Arabidopsis thaliana BRASSINOSTEROID INSENSITIVE 1-associated receptor kinase 1 (BAK1) [Q94F62]

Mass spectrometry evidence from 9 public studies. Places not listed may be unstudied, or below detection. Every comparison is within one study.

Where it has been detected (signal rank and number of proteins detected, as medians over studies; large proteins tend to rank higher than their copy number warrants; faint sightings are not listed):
root | rank 2400 of 5700 (4 studies, 600 to 3300)
seedling | rank 2900 of 6300 (2 studies, 1700 to 4100)
whole plant | rank 4100 of 10000 (1 study)

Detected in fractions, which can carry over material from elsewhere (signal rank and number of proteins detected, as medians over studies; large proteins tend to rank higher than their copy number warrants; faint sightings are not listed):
root, plasma membrane | rank 680 of 4800 (1 study)

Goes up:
nitrogen starvation vs control with nitrogen [Arabidopsis thaliana Col-0 plants]: 2.9-fold (n=4)
nitrogen starvation vs control with nitrogen, in atg5 knockout [Arabidopsis thaliana plants]: 4.5-fold (n=4)
nitrogen starvation vs control with nitrogen, in atg7 knockout [Arabidopsis thaliana plants]: 1.9-fold (n=4)